Drosophila melanogaster Ssu72 Protein-serine/threonine phosphatase

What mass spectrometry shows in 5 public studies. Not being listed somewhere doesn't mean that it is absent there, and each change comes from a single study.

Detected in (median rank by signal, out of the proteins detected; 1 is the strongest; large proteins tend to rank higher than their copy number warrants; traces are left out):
- S2R+ cells  rank 2300 of 4200 (1 study)
- prepupa  rank 4100 of 6900 (1 study)
- testis  rank 3800 of 5700 (1 study)

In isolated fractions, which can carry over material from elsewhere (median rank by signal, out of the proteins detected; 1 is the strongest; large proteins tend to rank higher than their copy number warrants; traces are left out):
- L2-4 cells, cytoplasm  rank 640 of 3300 (1 study)
- L2-4 cells, membranes  rank 1000 of 3900 (1 study)

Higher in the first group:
- dissected guts of adult female Drosophila melanogaster | P. entomophila infection (16 h) vs uninfected | 2x (n=5)